Samd9l Sterile alpha motif domain containing 9 like in Rattus norvegicus

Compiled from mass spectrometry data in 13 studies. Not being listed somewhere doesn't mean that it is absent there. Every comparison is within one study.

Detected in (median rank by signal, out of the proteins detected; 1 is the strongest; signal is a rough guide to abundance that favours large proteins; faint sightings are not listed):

  neurointermediate lobe of pituitary — rank 800 of 7800 (1 study)
  cardiomyocytes — rank 1100 of 5500 (1 study)
  spinal cord — rank 2700 of 6700 (2 studies, 2000 to 3300)
  heart — rank 2700 of 6500 (2 studies, 2300 to 3100)
  right atrium — rank 3200 of 5700 (1 study)
  left ventricle — rank 3100 of 5400 (1 study)
  left atrium — rank 3200 of 5600 (1 study)
  right ventricle — rank 3200 of 5300 (1 study)
  cerebellum molecular layer — rank 3200 of 5100 (1 study)
  lung — rank 3400 of 5100 (1 study)
  frontal cortex — rank 4000 of 6700 (1 study)
  hippocampus — rank 3800 of 5600 (1 study)
  kidney — rank 4500 of 7600 (2 studies, 4200 to 4700)

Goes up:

  Tbx18 transduction vs GFP transduction [neonatal rat ventricular myocytes in culture]: 2.3-fold (n=5)